== DPE1 (4-alpha-glucanotransferase DPE1, chloroplastic/amyloplastic) in Oryza sativa ==

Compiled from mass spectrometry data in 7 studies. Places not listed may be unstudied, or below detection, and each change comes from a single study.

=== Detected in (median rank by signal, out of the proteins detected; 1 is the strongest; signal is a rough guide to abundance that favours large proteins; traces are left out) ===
- shoot (Oryza sativa with Rhizoctonia solani)  no. 510 of 4300 (1 study)
- shoot  no. 530 of 4300 (1 study)
- anther  no. 530 of 1700 (1 study)
- leaf  no. 1400 of 4500 (4 studies, 580 to 1900)
- leaf (Oryza sativa with Magnaporthe oryzae)  no. 1600 of 2300 (1 study)
- seedling  no. 2400 of 4200 (1 study)